JMJD6 (Bifunctional arginine demethylase and lysyl-hydroxylase JMJD6), Gallus gallus

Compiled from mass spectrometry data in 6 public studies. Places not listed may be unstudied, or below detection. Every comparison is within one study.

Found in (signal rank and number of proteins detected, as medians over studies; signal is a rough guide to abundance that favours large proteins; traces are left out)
- midbrain: no. 1500 of 5800 (1 study)
- bursa of Fabricius (Gallus gallus with Reticuloendotheliosis virus): no. 1700 of 5600 (1 study)
- chondrogenic micromass culture: no. 2500 of 5900 (1 study)
- DT40 cells: no. 2600 of 5100 (2 studies, 1700 to 3600)
- brain: no. 3200 of 6300 (1 study)

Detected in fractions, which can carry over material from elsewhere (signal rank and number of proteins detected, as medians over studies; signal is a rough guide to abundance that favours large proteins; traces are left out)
- DT40 cells, chromatin: no. 1000 of 4200 (1 study)